# GIGANTEA-associated proteins in Arabidopsis rosettes late in the night (ZT19), short days

This comparison looks for proteins that co-purify with tagged GIGANTEA (GI) in the second half of the night. GI, a plant-specific regulator of the clock and of photoperiodic flowering, was expressed as a GI-3xFLAG-6His fusion from the 35S promoter in gi-2 mutants. Plants grew in 8 h light / 16 h dark cycles and rosettes were harvested 19 h after dawn for FLAG and His tandem affinity purification. Wild-type purifications from several times of day form the control.

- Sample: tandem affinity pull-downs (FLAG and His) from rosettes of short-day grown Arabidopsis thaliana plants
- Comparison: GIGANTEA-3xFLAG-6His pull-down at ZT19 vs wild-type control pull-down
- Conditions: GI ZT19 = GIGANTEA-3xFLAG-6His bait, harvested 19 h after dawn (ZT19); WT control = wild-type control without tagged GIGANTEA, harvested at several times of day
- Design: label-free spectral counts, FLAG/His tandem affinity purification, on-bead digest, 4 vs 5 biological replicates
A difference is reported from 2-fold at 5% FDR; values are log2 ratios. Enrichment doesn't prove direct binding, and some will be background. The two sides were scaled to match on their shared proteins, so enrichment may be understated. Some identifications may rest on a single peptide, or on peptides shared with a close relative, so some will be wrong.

Of 659 proteins compared, 4 were enriched.

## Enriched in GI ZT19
Protein GIGANTEA (GI): +5.2, 4/4 agree; Adagio protein 1 (ADO1): +4.8, 4/4 agree.

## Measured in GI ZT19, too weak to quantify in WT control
Adagio protein 2 (ADO2): 4/4 replicates; Ubiquitin-ribosomal protein eS31z fusion protein (RPS27AA): 4/4 replicates.

ZEITLUPE (ADO1) and LKP2 (ADO2), F-box proteins whose binding to GI is normally promoted by blue light, still co-purify in darkness. This may reflect the constitutively expressed bait. Ubiquitin is also enriched.